== Homo sapiens Q9P0H6, AD-012 protein ==

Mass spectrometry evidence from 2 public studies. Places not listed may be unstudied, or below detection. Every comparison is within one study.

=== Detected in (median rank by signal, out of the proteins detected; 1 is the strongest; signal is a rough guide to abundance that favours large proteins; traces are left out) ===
  SEM cells — #3300 of 8100 (1 study)
  Mast97 cells — #4900 of 8700 (1 study)
  MAST109 cells — #6100 of 8700 (1 study)

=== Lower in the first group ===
  CTCF degradation by IAA (48 h) vs untreated [human SEM B-cell acute lymphoblastic leukemia cells carrying an auxin-inducible degron on CTCF]: 1.3× (n=3)